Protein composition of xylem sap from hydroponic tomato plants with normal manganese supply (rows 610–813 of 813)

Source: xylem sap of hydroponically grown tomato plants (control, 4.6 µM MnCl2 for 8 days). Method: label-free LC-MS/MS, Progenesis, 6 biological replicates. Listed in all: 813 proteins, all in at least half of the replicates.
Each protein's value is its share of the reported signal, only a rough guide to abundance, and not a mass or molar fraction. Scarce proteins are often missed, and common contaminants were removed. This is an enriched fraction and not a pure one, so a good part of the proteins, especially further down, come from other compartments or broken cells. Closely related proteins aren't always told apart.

Solyc07g064160.3.1, Thiamine thiazole synthase, chloroplastic (AHRD V3.3 *** K4CH99_SOLLC) [40 ppm]
Solyc05g012480.3.1, Mitochondrial processing peptidase (AHRD V3.3 *** Q41445_SOLTU) [40 ppm]
Solyc11g020870.2.1, Metal-dependent protein hydrolase (AHRD V3.3 *** AT5G41970.1) [40 ppm]
Solyc05g052510.3.1, Clathrin heavy chain (AHRD V3.3 *** K4C1T2_SOLLC) [39 ppm]
Solyc02g091560.3.1, Serine hydroxymethyltransferase (AHRD V3.3 *** A0A0R4J3Y9_SOYBN) [39 ppm]
Solyc03g112075.1.1, D-3-phosphoglycerate dehydrogenase (AHRD V3.3 *** K4BK61_SOLLC) [39 ppm]
Solyc08g022210.3.1, Methylthioribose-1-phosphate isomerase (AHRD V3.3 *** K4CJP1_SOLLC) [39 ppm]
Solyc10g050160.2.1, Caffeoyl-CoA O-methyltransferase (AHRD V3.3 *** CAMT_ZINVI) [39 ppm]
Solyc03g119090.3.1, WD repeat-containing protein 1 (AHRD V1 ***- B5X1Z0_SALSA) [39 ppm]
Solyc05g056050.3.1, Chlorophyll a-b binding protein, chloroplastic (AHRD V3.3 *** K4C2T0_SOLLC) [38 ppm]
Solyc06g072540.1.1, ATP synthase subunit alpha, chloroplastic (AHRD V3.3 *-* ATPA_NICTO) [38 ppm]
Solyc02g085730.3.1, allene oxide cyclase [38 ppm]
Solyc12g006470.2.1, viroid RNA-binding protein [37 ppm]
Solyc02g091680.3.1, Beta-D-xylosidase (AHRD V3.3 *** A9YWR3_MEDTR) [37 ppm]
Solyc11g005420.2.1 [37 ppm]
Solyc10g077030.2.1, Proteasome subunit alpha type (AHRD V3.3 *** A0A0V0HS34_SOLCH) [37 ppm]
Solyc07g008720.4.1, BTF3-like transcription factor [36 ppm]
Solyc05g012270.3.1, Argininosuccinate synthase (AHRD V3.3 *** K4BXV0_SOLLC) [36 ppm]
Solyc08g006930.3.1, Photosystem I reaction center subunit psaK (AHRD V3.3 *** W9SCM1_9ROSA) [36 ppm]
Solyc06g050440.3.1, Peroxidase (AHRD V3.3 *** K4C5I8_SOLLC) [36 ppm]
Solyc02g082250.3.1, Thioredoxin reductase (AHRD V3.3 *** K4BA95_SOLLC) [35 ppm]
Solyc03g032000.3.1, Thioredoxin reductase (AHRD V3.3 *** K4BFH1_SOLLC) [35 ppm]
Solyc10g009410.1.1, Eukaryotic aspartyl protease family protein (AHRD V3.3 *** AT1G01300.1) [35 ppm]
Solyc06g011280.3.1, Elongation factor 1-gamma 1 (AHRD V3.3 *** EF1G1_ORYSJ) [35 ppm, detected in 5 of 6]
Solyc01g106210.3.1, Heat shock protein 70 (AHRD V3.3 *** B9HN74_POPTR) [35 ppm]
Solyc03g118010.3.1, Nuclease domain-containing protein 1 (AHRD V3.3 *** A0A0B2PPT4_GLYSO) [35 ppm]
Solyc02g078120.2.1, Eukaryotic translation initiation factor 3 subunit D (AHRD V3.3 *** K4B937_SOLLC) [34 ppm]
Solyc07g064800.3.1, Dihydrolipoamide acetyltransferase component of pyruvate dehydrogenase complex (AHRD V3.3 *** A0A0D2QR25_GOSRA) [34 ppm]
sbt3, Subtilisin-like protease SBT3 [34 ppm]
Solyc10g081190.2.1, leucine-rich repeat protein [33 ppm]
OPR1, 12-oxophytodienoate reductase 1 [33 ppm]
Solyc02g093230.3.1, Caffeoyl-CoA O-methyltransferase (AHRD V3.3 *** CAMT_SOLTU) [33 ppm]
Solyc05g024415.1.1, Galactose oxidase/kelch repeat protein (AHRD V3.3 *** G7IH11_MEDTR) [33 ppm]
Solyc03g078100.3.1, Pectinesterase (AHRD V3.3 *** K4BHP0_SOLLC) [33 ppm]
Solyc11g007020.2.1, mevalonate disphosphate decarboxylase [33 ppm]
Solyc03g119200.3.1, L-Ala-D/L-Glu epimerase (AHRD V3.3 *** A0A061FV22_THECC) [33 ppm]
Solyc06g065990.1.1, ATP synthase subunit b (AHRD V3.3 *** A0A0K9PIX0_ZOSMR) [33 ppm]
Solyc11g005480.2.1, Citrate binding protein (AHRD V3.3 *** Q8H9C1_SOLTU) [32 ppm]
Solyc03g111010.3.1, Glyceraldehyde-3-phosphate dehydrogenase (AHRD V3.3 *** K7WNY2_SOLTU) [32 ppm]
Solyc02g092580.3.1, Peroxidase (AHRD V3.3 *** K4BD54_SOLLC) [32 ppm]
Solyc12g057110.2.1, 14-3-3 protein [32 ppm]
Solyc03g082920.3.1, Heat shock protein 70 (AHRD V3.3 *** Q9M4E8_CUCSA) [32 ppm]
Solyc03g123730.3.1, 26S protease regulatory subunit (AHRD V3.3 *** T2DN87_PHAVU) [31 ppm]
Solyc01g100380.3.1, Calreticulin (AHRD V3.3 *** CALR_NICPL) [31 ppm]
Solyc06g065520.3.1, T-complex protein 1 subunit eta (AHRD V3.3 *** TCPH_ARATH) [30 ppm]
Solyc06g082630.3.1, 26S protease regulatory subunit 6B homolog (AHRD V3.3 *** PRS6B_SOLTU) [30 ppm]
Solyc03g005730.3.1, Aconitate hydratase (AHRD V3.3 *** A0A059LL79_9CHLO) [30 ppm]
Solyc02g078940.3.1, Oxidoreductase, zinc-binding dehydrogenase family protein (AHRD V3.3 *** A8MRW5_ARATH) [30 ppm]
Solyc06g068880.3.1, Carboxypeptidase (AHRD V3.3 *** M1CT34_SOLTU) [29 ppm]
Solyc02g088700.3.1, Mitochondrial processing peptidase-like (AHRD V3.3 *** Q2V992_SOLTU) [29 ppm]
Solyc10g085550.2.1, Enolase (AHRD V3.3 *-* ENO_SOLLC) [29 ppm]
Solyc06g082120.3.1, RAN binding protein 1 (AHRD V3.3 *-* AT5G58590.1) [28 ppm]
Solyc06g066800.2.1, Nucleotide-diphospho-sugar transferases superfamily protein (AHRD V3.3 *** AT1G64980.2) [28 ppm]
Solyc01g008330.3.1, Biotin Carboxylase (AHRD V3.3 *** A0A0R5QP93_SALMI) [28 ppm]
Solyc03g097070.3.1, Target of Myb protein 1 (AHRD V3.3 *** AT5G16880.4) [28 ppm]
Solyc04g076660.3.1, Rhamnogalacturonate lyase family protein (AHRD V3.3 *** AT1G09910.1) [27 ppm]
Solyc05g018520.3.1, NADH-cytochrome b5 reductase (AHRD V3.3 *** K4BZA6_SOLLC) [27 ppm]
Solyc11g066250.2.1, Carboxypeptidase (AHRD V3.3 *** K4D9N3_SOLLC) [27 ppm]
Solyc06g074670.3.1, UDP-apiose/xylose synthase (AHRD V3.3 *** Q2I2N3_SOLTU) [27 ppm]
Solyc12g095760.2.1, Pyrophosphate--fructose 6-phosphate 1-phosphotransferase subunit alpha (AHRD V3.3 *** K4DH49_SOLLC) [27 ppm]
Solyc09g010100.3.1, 30S ribosomal protein S11 (AHRD V3.3 *** A0A0K9PVQ7_ZOSMR) [26 ppm]
Solyc00g072400.3.1, Peroxidase (AHRD V3.3 *** M1BV77_SOLTU) [26 ppm]
Solyc03g063560.3.1, Glutamate synthase, putative (AHRD V3.3 *** B9SLP5_RICCO) [26 ppm]
Solyc04g014510.3.1, glutamine synthase [26 ppm]
Solyc05g054090.3.1, UDP-3-O-acyl N-acetylglycosamine deacetylase family protein (AHRD V3.3 --* AT1G25210.2) [26 ppm, detected in 5 of 6]
Solyc08g083030.3.1, P-loop containing nucleoside triphosphate hydrolases superfamily protein (AHRD V3.3 *** AT4G27680.1) [26 ppm]
Solyc02g023970.3.1, Obg-like ATPase 1 (AHRD V3.3 *** K4B546_SOLLC) [25 ppm]
Solyc08g075390.3.1, nudix hydrolase homolog 3 (AHRD V3.3 *** AT1G79690.2) [25 ppm]
Solyc10g085670.2.1, MAP kinase kinase kinase 79 [25 ppm]
Solyc03g033710.3.1, Peroxidase (AHRD V3.3 *** K4BFP3_SOLLC) [25 ppm]
Solyc08g079060.3.1, Trehalose 6-phosphate phosphatase (AHRD V3.3 *** K4CNR5_SOLLC) [25 ppm]
Solyc12g089370.2.1, Peroxidase (AHRD V3.3 *** K4DH08_SOLLC) [25 ppm]
Solyc02g078910.3.1, endonuclease AM238701 [25 ppm]
Solyc10g049620.2.1, Progesterone 5-beta-reductase (AHRD V3.3 *** D6NIX2_ATRBE) [24 ppm]
Solyc01g094200.3.1, Malic enzyme (AHRD V3.3 *** K4AZG1_SOLLC) [24 ppm]
Solyc12g056230.2.1, glutathione peroxidase like encoding 2 [24 ppm]
TFT8, 14-3-3 protein 8 [23 ppm]
Solyc09g057670.3.1, Peptidyl-prolyl cis-trans isomerase (AHRD V3.3 *** A0A0K9NV42_ZOSMR) [23 ppm]
Solyc06g076020.3.1, heat shock protein 70 kD [23 ppm]
Solyc10g086410.3.1, LEHSC270 hsc-2heat shock protein cognate 70 [23 ppm]
Solyc05g046020.3.1, Peroxidase (AHRD V3.3 *** K4C0T5_SOLLC) [23 ppm]
Solyc09g064940.2.1, Phenazine biosynthesis PhzC/PhzF family protein (AHRD V3.3 *** B9HYD6_POPTR) [23 ppm]
E4, Peptide methionine sulfoxide reductase [23 ppm]
Solyc02g092440.3.1, Outer mitochondrial membrane protein porin (AHRD V3.3 *** B6SS48_MAIZE) [22 ppm]
Solyc03g065340.3.1, Alpha-1,4 glucan phosphorylase (AHRD V3.3 *** K4BHG4_SOLLC) [22 ppm]
Solyc06g063090.3.1, alanine aminotransferase 2 (AHRD V3.3 *** AT1G72330.1) [22 ppm]
Solyc09g082730.4.1, Aldo_keto reductase family protein IPR001395 Aldo_keto reductase [22 ppm]
Solyc05g056310.3.1, T-complex protein 1 subunit gamma (AHRD V3.3 *** K4C2V5_SOLLC) [22 ppm]
Solyc11g006970.2.1, ACT domain-containing protein [22 ppm]
HSC80, Heat shock cognate protein 80 [22 ppm]
Solyc02g080940.3.1, Proline synthase co-transcribed bacterial (AHRD V3.3 *** A0A1D1ZCG0_9ARAE) [21 ppm]
Solyc01g087820.2.1, subtilisin-like protease 4B [21 ppm]
Solyc08g082430.3.1, Nucleoside diphosphate kinase (AHRD V3.3 *** K4CPN9_SOLLC) [21 ppm]
Solyc09g014480.2.1, Polygalacturonase inhibitor protein (AHRD V3.3 *** Q40160_SOLLC) [21 ppm]
Solyc12g098490.2.1, Serine hydroxymethyltransferase (AHRD V3.3 *** M1A0B7_SOLTU) [21 ppm]
Solyc08g079890.2.1, P69e protein [21 ppm]
Solyc12g014180.2.1, Malate dehydrogenase (AHRD V3.3 *** K4DCV3_SOLLC) [21 ppm]
Solyc10g008010.3.1, Proteasome subunit alpha type (AHRD V3.3 *** K4CXX8_SOLLC) [20 ppm]
Solyc00g042140.1.1, ATP synthase subunit beta, chloroplastic (AHRD V3.3 *-* ATPB_ACUOB) [20 ppm]
Solyc02g038690.1.1, Histone H2B (AHRD V3.3 *** K4B5W3_SOLLC) [20 ppm]
Solyc03g123610.3.1, alanine aminotransferase 2 (AHRD V3.3 *** AT1G72330.1) [20 ppm]
Solyc09g007020.1.1, pathogenesis-related protein [20 ppm]
Solyc10g012370.3.1, Cysteine synthase (AHRD V3.3 *** K4CYL4_SOLLC) [20 ppm]
Solyc07g005330.3.1, Glucan endo-1,3-beta-glucosidase, putative (AHRD V3.3 *** B9SXY3_RICCO) [20 ppm]
Solyc04g011360.3.1, GTP-binding protein [19 ppm]
Solyc09g075450.3.1, Fumarate hydratase (AHRD V3.3 *** G7IEJ2_MEDTR) [19 ppm]
Solyc06g035970.3.1, Tubulin beta chain (AHRD V3.3 *** TBB_HORVU) [19 ppm]
Solyc06g062380.3.1, Acid phosphatase-like protein 1 (AHRD V3.3 *** V9MHL3_9ROSA) [19 ppm]
Solyc08g080670.1.1, Pathogenesis-related 5-like protein [19 ppm]
Solyc04g071890.3.1, Peroxidase (AHRD V3.3 *** K4BTH6_SOLLC) [19 ppm]
CHI9, Basic 30 kDa endochitinase [19 ppm]
Solyc10g074440.2.1, Chitinase (AHRD V3.3 *** B9VRK7_CAPAN) [18 ppm]
Solyc03g020030.3.1, Pin-II type proteinase inhibitor 69 (AHRD V3.3 *** A0A097J9C9_CAPAN) [18 ppm]
Solyc06g083810.3.1, Glycolipid transfer protein domain-containing protein (AHRD V3.3 *** A0A103Y7C8_CYNCS) [17 ppm]
Solyc01g058390.3.1, Galactokinase, putative (AHRD V3.3 *** B9RZT4_RICCO) [17 ppm]
Solyc07g065330.3.1, Germin-like protein (AHRD V3.3 *** Q8GSQ5_9BRYO) [17 ppm]
Solyc04g011440.4.1, ethylene-responsive heat shock protein cognate 70 [17 ppm]
Solyc01g005620.3.1, oxoglutarate/malate translocator [16 ppm]
Solyc01g066590.3.1, Dynein light chain (AHRD V3.3 *** K9P0T9_9ROSI) [16 ppm]
Solyc07g052980.3.1, xyloglucan endotransglycosylase/hydrolase 16 [16 ppm]
Solyc03g119360.3.1, 40S ribosomal protein S7-like protein (AHRD V3.3 *** Q3HRX6_SOLTU) [16 ppm]
Solyc07g062610.3.1, Class I glutamine amidotransferase-like superfamily protein isoform 1 (AHRD V3.3 *** A0A061FFJ1_THECC) [16 ppm]
Solyc01g088610.3.1, 10 kDa chaperonin (AHRD V3.3 *** A0A0B2PT56_GLYSO) [15 ppm]
Solyc11g013170.2.1, Aminotransferase (AHRD V3.3 *** Q67UZ0_ORYSJ) [15 ppm]
Solyc01g088560.3.1, Rab family GTPase (AHRD V3.3 *** D8RBQ4_SELML) [15 ppm]
Solyc04g005700.3.1, Sn-1 protein (AHRD V3.3 *** Q42393_CAPAN) [15 ppm]
Solyc03g080150.3.1, Peroxidase (AHRD V3.3 *** K4BHZ1_SOLLC) [15 ppm]
Solyc08g080660.1.1, Osmotin-like protein (AHRD V3.3 *** OLPA_TOBAC) [15 ppm]
Solyc06g074980.3.1, cell division cycle 48 (AHRD V3.3 *** AT3G09840.1) [15 ppm]
Solyc02g063090.3.1, T-complex protein 1 subunit zeta 1 (AHRD V3.3 *** TCPZA_ARATH) [15 ppm]
Solyc04g074230.3.1, SIG74 14-3-3 family protein [14 ppm]
Solyc11g039830.2.1, Glycyl-tRNA synthetase family protein (AHRD V3.3 *** B9GMU1_POPTR) [14 ppm]
Solyc10g081240.2.1, GrpE protein homolog (AHRD V3.3 *** K4D311_SOLLC) [14 ppm]
Solyc12g056110.2.1, V-type proton ATPase subunit E (AHRD V3.3 *** VATE_CITLI) [14 ppm]
Solyc08g082820.3.1, TOMBIPGRBC Tomato BiP (binding protein)/grp78 [14 ppm]
Solyc01g086920.3.1, Leucine-rich repeat receptor-like protein kinase family (AHRD V3.3 *** A0A0K9PVU5_ZOSMR) [14 ppm]
Solyc12g056250.2.1, Glutathione S-transferase (AHRD V3.3 *** Q9M558_EUPES) [13 ppm]
Solyc09g066430.3.1, 60S ribosomal protein L14, putative (AHRD V3.3 *** B9SV21_RICCO) [13 ppm]
Solyc09g007270.3.1, Ascorbate peroxidase (AHRD V3.3 *** B9VRH6_CITMA) [13 ppm]
Solyc05g012110.3.1, 6-phosphogluconolactonase, putative (AHRD V3.3 *** B9REC3_RICCO) [13 ppm]
Solyc02g064710.3.1, transcriptional regulator of RNA polII, SAGA, subunit (AHRD V3.3 *** AT4G33890.2) [12 ppm]
Solyc04g077670.3.1, Serine carboxypeptidase, putative (AHRD V3.3 *** B9R6Y4_RICCO) [11 ppm]
Solyc00g322635.1.1, MLP-like protein 28 (AHRD V3.3 *** AT1G70830.2) [11 ppm]
Solyc04g054990.3.1, PLAT domain-containing protein 1 (AHRD V3.3 *** PLAT1_ARATH) [11 ppm]
Solyc02g087230.3.1, Ferredoxin-thioredoxin reductase catalytic chain (AHRD V3.3 *** W9SEM5_9ROSA) [11 ppm]
Solyc06g009370.3.1, tolB protein-like protein (AHRD V3.3 *** AT4G01870.2) [11 ppm]
Solyc01g079980.3.1, Eukaryotic aspartyl protease family protein (AHRD V3.3 *** AT1G03220.1) [11 ppm]
Solyc10g049970.2.1, Kynurenine formamidase (AHRD V3.3 *** A0A151RRB2_CAJCA) [11 ppm]
Solyc12g095990.2.1, RNA helicase DEAD40 [10 ppm]
Solyc02g087300.1.1, Transducin/WD40 repeat-like superfamily protein (AHRD V3.3 *** AT3G01340.2) [10 ppm]
Solyc01g068530.3.1, Ribosomal protein S16 (AHRD V3.3 *** A9P8S1_POPTR) [10 ppm]
Solyc11g010200.2.1, 14-3-3 family protein AF079104 [10 ppm]
Solyc10g084320.2.1, Subtilisin-like protease (AHRD V3.3 *** O82777_SOLLC) [9.8 ppm, detected in 5 of 6]
Solyc10g074500.2.1, mitochondrial NAD-dependent isocitrate dehydrogenase [9.8 ppm]
Solyc03g111200.3.1, Adenylate kinase family protein (AHRD V3.3 *** AT5G50370.1) [9.8 ppm]
Solyc11g042930.2.1 [9.8 ppm]
Solyc01g109790.3.1, ADP-glucose pyrophosphorylase large subunit 1 [9.5 ppm]
Solyc07g055060.3.1, Phosphoenolpyruvate carboxylase (AHRD V3.3 *** CAPP_PICAB) [9.1 ppm]
Solyc01g107670.2.1, Leucine-rich repeat receptor-like protein kinase family (AHRD V3.3 *** A0A0K9NH19_ZOSMR) [8.9 ppm]
Solyc08g028690.3.1, NAD(P)-binding Rossmann-fold superfamily protein (AHRD V3.3 *** A0A061EUQ7_THECC),Pfam:PF13561 [8.8 ppm]
Solyc12g042380.2.1, Stress up-regulated Nod 19 (AHRD V3.3 *** A0A118K3L3_CYNCS) [8.5 ppm]
Solyc02g087070.3.1, alpha-DOX1 [8.3 ppm]
Solyc02g070940.1.1, Chlorophyll a-b binding protein, chloroplastic (AHRD V3.3 *** Q41422_SOLTU) [8 ppm, detected in 5 of 6]
Solyc00g042130.2.1, ATP synthase subunit alpha (AHRD V3.3 *** A0A076E9A2_CHLSO) [7.6 ppm]
Solyc09g011080.3.1, Ribulose bisphosphate carboxylase/oxygenase activase (AHRD V3.3 *** V9IMY5_NICAT) [7.5 ppm]
Solyc08g067030.3.1, transmembrane protein, putative (Protein of unknown function, DUF642) (AHRD V3.3 *** AT5G11420.1) [7.1 ppm, detected in 5 of 6]
Solyc07g055080.3.1, Proteasome subunit alpha type (AHRD V3.3 *** K4CG47_SOLLC) [7 ppm]
Solyc04g016470.3.1, LEQA L.esculentum TomQ'a beta(1,3)glucanase [6.7 ppm]
Solyc03g020010.1.1, miraculin [6.5 ppm]
Solyc03g005227.1.1, Histone H2A (AHRD V3.3 *** K4BDU6_SOLLC) [6.4 ppm]
Solyc02g078990.3.1, thiosulfate sulfurtransferase [5.9 ppm, detected in 5 of 6]
Solyc03g097680.3.1, Pyruvate dehydrogenase E1 component subunit beta (AHRD V3.3 *-* B6TKX6_MAIZE) [5.7 ppm]
Solyc01g005950.3.1, Serine/threonine-protein phosphatase (AHRD V3.3 *** B9GY91_POPTR) [5.4 ppm]
Solyc06g008620.1.1, LOW QUALITY:tolB protein-like protein (AHRD V3.3 *** AT4G01870.2) [5.3 ppm]
Solyc02g077240.3.1, Pyruvate decarboxylase (AHRD V3.3 *** Q1I1D9_CITSI) [5.3 ppm]
Solyc07g042035.1.1, BED zinc finger,hAT family dimerization domain (AHRD V3.3 *** A0A061DK10_THECC) [5.1 ppm]
Solyc07g005380.3.1, Pathogenesis-related (PR)-10-related norcoclaurine synthase-like protein (AHRD V3.3 *** C3SBS5_ESCCA) [4.9 ppm, detected in 5 of 6]
Solyc06g008940.3.1, Elongation factor Tu (AHRD V3.3 *** K4C3S4_SOLLC) [4.6 ppm]
Solyc12g017460.1.1, GDSL esterase/lipase (AHRD V3.3 *** A0A199UFA2_ANACO) [4.6 ppm]
Solyc05g052470.3.1, Ferritin (AHRD V3.3 *** K4C1S8_SOLLC) [4.3 ppm]
Solyc12g099000.2.1, S-adenosylmethionine synthase (AHRD V3.3 *** M1A0F3_SOLTU) [4.2 ppm, detected in 5 of 6]
Solyc03g078290.3.1, Ribosomal protein S13 (AHRD V3.3 *** A0A103XPA4_CYNCS) [4 ppm]
Solyc02g080220.3.1, Pectinesterase (AHRD V3.3 *** K4B9P3_SOLLC) [3.4 ppm]
Solyc06g007610.2.1, Lactoylglutathione lyase / glyoxalase I family protein (AHRD V3.3 *** A0A061DM50_THECC) [3.4 ppm, detected in 4 of 6]
Solyc01g106260.3.1, Heat shock protein 70 (AHRD V3.3 *** B9HN74_POPTR) [3.2 ppm]
Solyc08g080640.2.1, Osmotin-like protein (Fragment) IPR017949 Thaumatin, conserved site IPR001938 [3.1 ppm]
P35135, Ubiquitin-conjugating enzyme E2-17 kDa [3 ppm]
Solyc00g060700.2.1, LOW QUALITY:kinase superfamily with octicosapeptide/Phox/Bem1p domain-containing protein (AHRD V3.3 --* AT3G46920.2) [2.8 ppm]
Solyc09g014530.3.1 [2.7 ppm]
Solyc03g095180.3.1, Superoxide dismutase (AHRD V3.3 *** Q7YK44_SOLLC) [2.5 ppm]
RBCS4, Ribulose bisphosphate carboxylase small subunit, chloroplastic 4 [2.5 ppm]
Solyc08g074790.3.1, Eukaryotic translation initiation factor 3 subunit G (AHRD V3.3 *** K4CMJ7_SOLLC) [2.4 ppm]
Solyc04g007120.3.1, Rad23 UV excision repair protein family (AHRD V3.3 *** AT3G02540.3) [2.1 ppm]
Solyc03g098740.1.1, Kunitz trypsin inhibitor (AHRD V3.3 *** B8Y888_TOBAC) [1.8 ppm]
Solyc11g071640.2.1, Beta-glucosidase (AHRD V3.3 *** A0A0B4PJM3_SOYBN) [1.6 ppm]
ACO1, 1-aminocyclopropane-1-carboxylate oxidase 1 [0.8 ppm, detected in 4 of 6]
Solyc01g107820.2.1, TOMATO WOUND-INDUCED 1 [0.6 ppm]
Solyc05g051560.3.1, Mitochondrial substrate carrier family protein (AHRD V3.3 *** AT5G64970.1) [0.52 ppm]
Solyc01g106610.2.1 [0.5 ppm, detected in 4 of 6]
Solyc01g079940.3.1, Eukaryotic aspartyl protease family protein (AHRD V3.3 *** AT1G03220.1) [0.38 ppm, detected in 4 of 6]
Solyc09g090970.3.1, Major allergen Pru ar 1 (AHRD V3.3 *** A0A0B2QY84_GLYSO) [0.087 ppm, detected in 3 of 6]
Solyc03g005760.1.1, chlorophyll a/b-binding protein [0.021 ppm, detected in 4 of 6]
Solyc10g084610.3.1, 60S ribosomal protein L23a (AHRD V3.3 *** RL23A_DAUCA) [0.016 ppm, detected in 3 of 6]
Solyc05g052280.3.1, Peroxidase (AHRD V3.3 *** K4C1Q9_SOLLC) [0.015 ppm, detected in 5 of 6]